== Lin9 – Lin-9 DREAM MuvB core complex component, Rattus norvegicus [M0R885] ==

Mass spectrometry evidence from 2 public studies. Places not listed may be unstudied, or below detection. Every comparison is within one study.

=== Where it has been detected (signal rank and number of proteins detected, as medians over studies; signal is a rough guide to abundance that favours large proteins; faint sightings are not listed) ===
  spermatocytes: #1100 of 4300 (1 study)
  spermatids: #1400 of 4200 (1 study)
  Sertoli cells: #2900 of 4400 (1 study)
  INS-1E cells: #6900 of 10000 (1 study)